== Phospholipids and free fatty acids in the canine cancer cell line 17CM98 (negative-ion lipidomics) ==

17CM98 cells belong to a canine tumour cell line panel assessed for sensitivity to ferroptosis, an iron-dependent cell death caused by peroxidation of polyunsaturated membrane lipids. Untreated cells grown in serum-supplemented RPMI were extracted with methyl-tert-butyl ether. Negative-ion LC-MS then measured glycerophospholipids, lysophospholipids and free fatty acids.

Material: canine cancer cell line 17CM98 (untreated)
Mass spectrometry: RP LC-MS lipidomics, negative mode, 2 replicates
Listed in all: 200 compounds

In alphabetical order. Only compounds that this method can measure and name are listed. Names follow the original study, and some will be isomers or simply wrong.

Arachidonic acid; CL 18:1_18:1_18:2_18:2; DHA; Eicosatrienoic acid; EPA; FA 18:1; FA 22:4; LPC 16:0; LPC 18:0; LPC 18:1; LPC O-16:0: seen in 1 of 2; LPE 16:0; LPE 18:0; LPE 18:1; LPE 20:4; LPE 22:4; LPE 22:5; LPE O-18:1; LPE P-16:0; LPE P-20:0; LPG 18:1; LPG 22:6; LPI 18:0; LPI 18:1.
LPI 20:4: seen in 1 of 2; Palmitic acid; PC 14:0_16:0; PC 14:1_20:4; PC 15:0_16:0; PC 15:0_16:1; PC 15:1_16:1; PC 15:1_18:2; PC 16:0_16:0; PC 16:0_16:1; PC 16:0_17:1; PC 16:0_18:0; PC 16:0_18:1; PC 16:0_18:3; PC 16:0_20:0; PC 16:0_20:3; PC 16:0_20:4; PC 16:0_20:5; PC 16:0_22:1; PC 16:0_22:6; PC 16:1_17:1; PC 16:1_18:1; PC 16:1_18:3; PC 16:1_20:4.
PC 17:0_18:0; PC 17:1_18:1; PC 17:1_20:2; PC 17:1_20:4; PC 18:0_18:1; PC 18:0_18:4; PC 18:0_20:4; PC 18:0_20:5; PC 18:0_22:3; PC 18:0_22:4; PC 18:0_22:5; PC 18:0_22:6; PC 18:0_24:4; PC 18:1_18:1; PC 18:1_18:2; PC 18:1_19:0; PC 18:1_19:1; PC 18:1_20:1; PC 18:1_20:2; PC 18:1_20:4; PC 18:1_20:5; PC 18:1_22:1; PC 18:1_22:2; PC 18:1_22:4.
PC 18:1_22:5; PC 18:1_22:6; PC 18:1_24:2; PC 19:0_20:2; PC 20:1_20:3; PC O-16:0/14:0; PC O-16:0/16:0; PC O-16:0/16:1; PC O-16:0/20:4; PC O-16:1/18:1; PC O-18:0/16:0; PC O-18:0/20:4; PC O-18:0/22:4; PC O-18:1/16:0; PC O-18:1/16:1; PC O-18:1/20:4; PC P-16:0/16:0; PC P-16:0/20:4; PC P-16:1/20:4; PC P-16:1/22:4; PC P-18:1/20:4; PE 14:0_16:0; PE 16:0/16:0; PE 16:0_16:1.
PE 16:0_17:1; PE 16:0_18:0; PE 16:0_18:1; PE 16:0_20:3; PE 16:0_20:4; PE 16:0_20:5; PE 16:0_22:6; PE 17:0_20:4; PE 18:0_18:1; PE 18:0_18:2; PE 18:0_20:1; PE 18:0_20:4; PE 18:0_20:5; PE 18:0_22:4; PE 18:0_22:5; PE 18:0_22:6; PE 18:0_24:4; PE 18:0_24:5 (tentative); PE 18:1_19:0; PE 18:1_20:4; PE 18:1_22:6; PE 18:2_24:1; PE 19:0_20:2: seen in 1 of 2; PE 20:0_20:4.
PE O-16:0/18:1; PE O-16:0/20:2; PE O-16:1/16:1; PE O-16:1/18:1; PE O-18:1/22:4; PE O-20:1/22:4; PE O-22:1/20:4; PE P-16:0/17:1; PE P-16:0/20:4; PE P-16:0/20:5; PE P-16:0/22:4; PE P-16:1/20:4; PE P-18:0/20:4; PE P-18:0/20:5; PE P-18:0/22:5; PE P-18:1/16:1; PE P-18:1/18:2; PE P-18:1/20:2; PE P-18:1/20:4; PE P-18:1/20:5; PE P-18:1/22:2; PE P-18:1/22:4; PE P-18:1/22:5; PE P-18:1/22:6.
PE P-20:0/20:4; PE P-20:0/22:6; PE P-20:1/22:2; PE P-20:1/22:5; PE P-22:1/20:4; PG 16:0_22:6; PG 18:2_22:6; PG 20:3_22:6; PG 20:4_22:6; PG 22:6_22:6; PI 14:1_18:0; PI 16:0_18:1; PI 16:0_20:4; PI 16:0_22:6; PI 16:1_20:4; PI 17:0_20:4; PI 18:0_18:1; PI 18:0_18:2; PI 18:0_20:4; PI 18:0_22:3; PI 18:0_22:4; PI 18:0_22:6; PI 18:1_20:2; PI 18:1_20:3.
PI 18:1_20:4; PI 18:1_20:5; PI 18:1_22:5; PI 18:1_22:6; PI O-18:1_20:4; PS 16:0_18:0; PS 16:0_20:3: seen in 1 of 2; PS 16:1_19:1; PS 17:1_18:0; PS 18:0_18:1; PS 18:0_20:1; PS 18:0_20:2; PS 18:0_20:3; PS 18:0_22:4; PS 18:0_24:6; PS 18:1_18:1; PS 18:1_19:1; PS 18:1_20:4; PS 18:2_20:3; PS 19:1_20:4 (tentative); PS 20:1_20:2; PS 20:3_20:3; PS 20:3_20:4; PS 20:3_22:5.
PS 20:3_22:6; PS O-16:1_20:4; PS O-18:1_18:1; PS O-18:1_20:4; PS P-18:1_16:1; PS P-18:1_18:1; PS P-18:1_20:4; Stearic acid.

The detected phosphatidylglycerol species carry docosahexaenoyl (22:6) chains, up to PG 22:6_22:6. These may partly be bis(monoacylglycero)phosphate, a lysosomal lipid of the same mass. Free arachidonic acid, EPA and DHA are detected, along with many plasmalogen PE species carrying 20:4 to 22:6 chains.